Whole-body proteome of L4 Caenorhabditis elegans (water control) (1 to 199 of 5982)

Synchronized L4 nematodes were fed heat-killed bacteria with water added for 3 h, the control condition in an experiment testing how leucine supplementation affects mitochondrial protein turnover. A portion of the whole-worm homogenate was taken before any fractionation and measured by label-free proteomics.

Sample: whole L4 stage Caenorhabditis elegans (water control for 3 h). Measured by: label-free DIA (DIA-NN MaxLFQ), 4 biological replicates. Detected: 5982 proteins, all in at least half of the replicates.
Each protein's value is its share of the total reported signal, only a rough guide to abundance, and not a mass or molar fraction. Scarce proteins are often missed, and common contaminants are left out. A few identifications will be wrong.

Elongation factor 1-alpha (eef-1A.1): 24000 ppm; ADP\/ATP translocase (T27E9.1): 19000 ppm; Actin-2 (act-2): 17000 ppm; Adenosylhomocysteinase (ahcy-1): 9400 ppm; Small ribosomal subunit protein eS28 (rps-28): 9300 ppm; Large ribosomal subunit protein eL8 (rpl-7A): 8400 ppm; Large ribosomal subunit protein eL13 (rpl-13): 7300 ppm; Large ribosomal subunit protein uL16 (rpl-10L): 7300 ppm; Small ribosomal subunit protein eS4 (rps-4): 7000 ppm; Elongation factor 2 (eef-2): 7000 ppm; Large ribosomal subunit protein uL14 (rpl-23): 6900 ppm; ATP synthase subunit beta, mitochondrial (atp-2): 6400 ppm; Large ribosomal subunit protein uL4 (rpl-4): 6400 ppm; 14-3-3-like protein 1 (par-5): 6200 ppm; Protein disulfide-isomerase 2 (pdi-2): 6100 ppm; Small ribosomal subunit protein eS17 (rps-17): 6100 ppm; ATP synthase subunit alpha, mitochondrial (atp-1): 5900 ppm; Large ribosomal subunit protein eL21 (rpl-21): 5700 ppm.
Large ribosomal subunit protein uL10 (rplp-0): 5700 ppm; Large ribosomal subunit protein uL29 (rpl-35): 5500 ppm; Heat shock protein hsp-1 (hsp-1): 5500 ppm; Small ribosomal subunit protein eS7 (rps-7): 5400 ppm; Probable arginine kinase F46H5.3 (F46H5.3): 5400 ppm; Large ribosomal subunit protein eL36 (rpl-36): 5300 ppm; Histone H2A.V (htz-1): 5300 ppm; Small ribosomal subunit protein eS1 (rps-3A): 5300 ppm; Large ribosomal subunit protein uL13 (rpl-13A): 5200 ppm; Small ribosomal subunit protein uS15 (rps-13): 5100 ppm; Chaperonin homolog Hsp-60, mitochondrial (hsp-60): 5000 ppm; Probable histone H2B 4 (his-48/his-41/his-4/…): 4900 ppm; Large ribosomal subunit protein eL28 (rpl-28): 4800 ppm; Large ribosomal subunit protein uL11 (rpl-12): 4700 ppm; Probable voltage-dependent anion-selective channel (vdac-1): 4600 ppm; Large ribosomal subunit protein eL6 (rpl-6): 4600 ppm; 60S ribosomal protein L14 (C04F12.4): 4600 ppm; Large ribosomal subunit protein eL19 (rpl-19): 4500 ppm.
40S ribosomal protein S24 (T07A9.11): 4500 ppm; Small ribosomal subunit protein eS26 (rps-26): 4500 ppm; Large ribosomal subunit protein eL18 (rpl-18): 4400 ppm; Small ribosomal subunit protein RACK1 (rack-1): 4300 ppm; Histone H4 (his-1): 4300 ppm; Glyceraldehyde-3-phosphate dehydrogenase 2 (gpd-2): 4300 ppm; Myosin-4 (unc-54): 4200 ppm; Probable citrate synthase, mitochondrial (cts-1): 4200 ppm; Small ribosomal subunit protein uS4 (rps-9): 4200 ppm; Small ribosomal subunit protein uS9 (rps-16): 4100 ppm; Fatty acid-binding protein homolog 6 (lbp-6): 4100 ppm; Calreticulin (crt-1): 4100 ppm; Nucleoside diphosphate kinase (F25H2.5): 4000 ppm; Probable S-adenosylmethionine synthase 1 (sams-1): 3900 ppm; Probable peroxiredoxin prdx-3 (prdx-3): 3900 ppm; 40S ribosomal protein S6 (Y71A12B.1a): 3900 ppm; Heat shock 70 kDa protein C (hsp-3): 3800 ppm; Small ribosomal subunit protein uS3 (rps-3): 3700 ppm.
Small ribosomal subunit protein eS8 (rps-8): 3600 ppm; Large ribosomal subunit protein eL24 (rpl-24): 3600 ppm; Heat shock protein 90 (hsp-90): 3400 ppm; Large ribosomal subunit protein uL18 (rpl-5): 3400 ppm; Large ribosomal subunit protein eL27 (rpl-27): 3300 ppm; Probable elongation factor 1-beta/1-delta 2 (eef-1B.2): 3200 ppm; Large ribosomal subunit protein uL5B (rpl-11.2): 3200 ppm; Small ribosomal subunit protein eS25 (rps-25): 3100 ppm; Phosphate carrier protein, mitochondrial (F01G4.6): 3100 ppm; Translationally-controlled tumor protein homolog (tct-1): 3000 ppm; Large ribosomal subunit protein uL1 (rpl-10a): 3000 ppm; Large ribosomal subunit protein eL20 (rpl-18A): 3000 ppm; 40S ribosomal protein S18 (Y57G11C.16): 3000 ppm; Probable enoyl-CoA hydratase, mitochondrial (ech-6): 3000 ppm; Galectin (W09H1.6b): 3000 ppm; Large ribosomal subunit protein eL31 (rpl-31): 3000 ppm; Tropomyosin isoforms c/e (lev-11): 2900 ppm; Large ribosomal subunit protein eL22 (rpl-22): 2900 ppm.
Ubiquitin-ribosomal protein eL40 fusion protein (ubq-2): 2900 ppm; Probable methylmalonate-semialdehyde/malonate-semialdehyde dehydrogenase [acylating], mitochondrial (alh-8): 2800 ppm; S10_plectin domain-containing protein (D1007.6): 2800 ppm; Peptidyl-prolyl cis-trans isomerase 7 (cyn-7): 2800 ppm; Y69A2AR.18: 2700 ppm; 60S ribosomal protein L32 (T24B8.1a): 2600 ppm; Protein disulfide-isomerase (H06O01.1): 2600 ppm; Large ribosomal subunit protein uL2 (rpl-8): 2600 ppm; Histone H2A (his-3): 2600 ppm; Paramyosin (unc-15): 2500 ppm; Malate dehydrogenase, mitochondrial (mdh-2): 2500 ppm; Y105E8B.1o: 2400 ppm; 60S ribosomal protein L30 (Y106G6H.3a): 2300 ppm; Large ribosomal subunit protein uL30 (rpl-7): 2300 ppm; Actin-5 (T25C8.2): 2300 ppm; ATP synthase subunit delta, mitochondrial (F58F12.1): 2300 ppm; Tubulin alpha-2 chain (tba-2): 2300 ppm; 60S ribosomal protein L34 (C42C1.14): 2300 ppm.
Calponin-homology (CH) domain-containing protein (F28H1.2): 2300 ppm; Small ribosomal subunit protein uS12 (rps-23): 2200 ppm; 60S ribosomal protein L27a (Y37E3.8a): 2200 ppm; Large ribosomal subunit protein uL6 (rpl-9): 2200 ppm; V-type proton ATPase catalytic subunit A (vha-13): 2200 ppm; Aspartic protease 1 (asp-1): 2200 ppm; Probable ATP synthase subunit g 1, mitochondrial (asg-1): 2200 ppm; Galectin (Y55B1AR.1): 2100 ppm; Small ribosomal subunit protein uS2 (rps-0): 2100 ppm; Large ribosomal subunit protein uL3 (rpl-3): 2100 ppm; Probable acyl-CoA dehydrogenase (C55B7.4a): 2100 ppm; Heat shock protein hsp-6 (hsp-6): 2100 ppm; Disorganized muscle protein 1 (dim-1): 2100 ppm; Small ribosomal subunit protein eS19 (rps-19): 2000 ppm; Troponin T (mup-2): 2000 ppm; Small ribosomal subunit protein uS11 (rps-14): 2000 ppm; Peroxiredoxin prdx-2 (prdx-2): 2000 ppm; Fatty-acid and retinol-binding protein 1 (far-1): 1900 ppm.
Probable elongation factor 1-gamma (eef-1G): 1900 ppm; Fructose-bisphosphate aldolase 2 (aldo-2): 1900 ppm; V-type proton ATPase subunit E (vha-8): 1800 ppm; Transket_pyr domain-containing protein (F01G10.1): 1800 ppm; Myosin regulatory light chain 1 (mlc-1/mlc-2): 1800 ppm; Large ribosomal subunit protein uL22 (rpl-17): 1800 ppm; 40S ribosomal protein S20 (Y105E8A.16): 1800 ppm; T25F10.6a: 1800 ppm; Ubiquitin-like domain-containing protein (C26F1.4): 1800 ppm; Glutamate dehydrogenase (ZK829.4): 1800 ppm; Cytochrome b-c1 complex subunit 1, mitochondrial (ucr-1): 1800 ppm; Histone H3.3 type 1 (his-71/his-72): 1700 ppm; Eukaryotic initiation factor 4A (inf-1): 1700 ppm; ATP synthase subunit O, mitochondrial (F27C1.7a): 1700 ppm; Translocon-associated protein subunit delta (Y56A3A.21): 1700 ppm; F57F4.3: 1700 ppm; Small ribosomal subunit protein uS7 (rps-5): 1600 ppm; 10 kDa heat shock protein, mitochondrial (Y22D7AL.10): 1600 ppm.
Large ribosomal subunit protein uL23B (rpl-23A.2): 1600 ppm; Large ribosomal subunit protein uL23A (rpl-23A.1): 1600 ppm; Isocitrate dehydrogenase (F59B8.2a): 1600 ppm; Small ribosomal subunit protein uS5 (rps-2): 1500 ppm; RRM domain-containing protein (R09B3.3): 1500 ppm; V-type proton ATPase subunit B 1 (vha-12): 1500 ppm; 40S ribosomal protein S11 (F40F11.1): 1500 ppm; PCI domain-containing protein (F10G7.8): 1400 ppm; Small nuclear ribonucleoprotein associated homolog 13 (snu-13): 1400 ppm; Fatty-acid and retinol-binding protein 2 (far-2): 1400 ppm; Myosin, essential light chain (mlc-3): 1400 ppm; Tubulin beta-1 chain (mec-7): 1400 ppm; 60S acidic ribosomal protein P2 (Y62E10A.1): 1400 ppm; Large ribosomal subunit protein eL33 (rpl-35A): 1400 ppm; ATP synthase subunit d, mitochondrial (C06H2.1): 1300 ppm; Staphylococcal nuclease domain-containing protein (F10G7.2): 1300 ppm; Enolase (enol-1): 1300 ppm; Large ribosomal subunit protein uL24 (rpl-26): 1300 ppm.
Probable aconitate hydratase, mitochondrial (aco-2): 1300 ppm; Tubulin beta chain (K01G5.7): 1300 ppm; Large ribosomal subunit protein eL38 (rpl-38): 1300 ppm; Adenosine kinase (R07H5.8): 1300 ppm; Protein disulfide-isomerase 1 (pdi-1): 1200 ppm; Large ribosomal subunit protein P2 (rplp-2.1): 1200 ppm; Troponin I 2 (unc-27): 1200 ppm; Nascent polypeptide-associated complex subunit alpha (icd-2): 1200 ppm; Cytochrome c 2.1 (cyc-2.1): 1200 ppm; Phosphoenolpyruvate carboxykinase (GTP) (R11A5.4a): 1200 ppm; Eukaryotic translation initiation factor 5A (T05G5.10b): 1100 ppm; Intermediate filament protein ifb-1 (ifb-1): 1100 ppm; Peptidyl-prolyl cis-trans isomerase 5 (cyn-5): 1100 ppm; Translocon-associated protein subunit alpha (Y71F9AM.6): 1100 ppm; 14-3-3-like protein 2 (ftt-2): 1100 ppm; Cytochrome c oxidase subunit 2 (ctc-2): 1100 ppm; rRNA 2'-O-methyltransferase fibrillarin (fib-1): 1100 ppm; Protein vem-1 (vem-1): 1100 ppm.
LAMP family protein lmp-1 (lmp-1): 1100 ppm; C08H9.2: 1100 ppm; Large ribosomal subunit protein eL42 (rpl-36A): 1100 ppm; F32D1.2: 1100 ppm; Intermediate filament protein ifa-1 (ifa-1): 1100 ppm; Calcium-transporting ATPase (K11D9.2b): 1100 ppm; ATP synthase F(0) complex subunit B2, mitochondrial (asb-2): 1100 ppm; Probable ATP synthase subunit g 2, mitochondrial (asg-2): 1000 ppm; Mitochondrial prohibitin complex protein 2 (phb-2): 1000 ppm; Isocitrate dehydrogenase (C34F6.8): 1000 ppm; Papilin (mig-6): 1000 ppm; Phosphoethanolamine N-methyltransferase 2 (pmt-2): 1000 ppm; Protein arginine N-methyltransferase 1 (prmt-1): 1000 ppm; Probable electron transfer flavoprotein subunit alpha, mitochondrial (F27D4.1): 1000 ppm; Translocon-associated protein subunit beta (trap-2): 1000 ppm; Triosephosphate isomerase (tpi-1): 990 ppm; Peptidase_M24 domain-containing protein (W08E12.7): 990 ppm; Elongation factor Tu, mitochondrial (Y71H2AM.23): 980 ppm.
Protein unc-87 (unc-87): 980 ppm; Glutamine synthetase (Y105C5B.28a): 970 ppm; Peptidylprolyl isomerase (Y18D10A.19): 960 ppm; Probable fumarate hydratase, mitochondrial (fum-1): 960 ppm; Galectin (F52H3.7a): 950 ppm; Endoplasmin homolog (enpl-1): 950 ppm; Y73B6BL.6a: 940 ppm; ATP synthase-coupling factor 6, mitochondrial (T05H4.12): 930 ppm; F54C1.7: 920 ppm; Probable elongation factor 1-beta/1-delta 1 (eef-1B.1): 920 ppm; Small ribosomal subunit protein eS21 (rps-21): 920 ppm; Malate dehydrogenase, cytoplasmic (mdh-1): 920 ppm; Nucleolar protein 56 (nol-56): 910 ppm; Rab GDP dissociation inhibitor (Y57G11C.10a): 880 ppm; Serine carboxypeptidase ctsa-1.1 (ctsa-1.1): 870 ppm; Acetyl-CoA hydrolase (C44B7.10): 870 ppm; DNA-directed RNA polymerase I subunit RPA2 homolog (rpoa-2): 860 ppm; Succinate--CoA ligase [ADP-forming] subunit beta, mitochondrial (suca-1): 860 ppm.
Putative ATP synthase subunit f, mitochondrial (R53.4): 850 ppm.

Translation elongation factor 1-alpha, actin, the ADP/ATP translocase and many ribosomal proteins are at the top, as expected for a growing larva. Muscle myosin, arginine kinase, histones and mitochondrial enzymes such as ATP synthase subunits, citrate synthase and HSP-60 are also among the most abundant.